== Equus caballus Translocase of outer mitochondrial membrane 70 (TOMM70) ==

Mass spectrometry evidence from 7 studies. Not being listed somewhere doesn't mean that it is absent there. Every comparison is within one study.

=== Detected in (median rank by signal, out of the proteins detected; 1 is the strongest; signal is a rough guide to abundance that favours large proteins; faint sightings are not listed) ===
- left ventricle	no. 550 of 4500 (1 study)
- right ventricle	no. 600 of 4600 (1 study)
- right atrium	no. 740 of 4800 (1 study)
- myofibroblasts	no. 730 of 3200 (1 study)
- superficial digital flexor tendon	no. 1500 of 4600 (1 study)
- left atrium	no. 1400 of 3100 (3 studies, 670 to 2100)
- common digital extensor tendon	no. 1500 of 3800 (1 study)
- deep digital flexor tendon	no. 1600 of 3900 (1 study)
- endometrium	no. 1300 of 2000 (1 study)
- articular cartilage	no. 1600 of 3000 (1 study)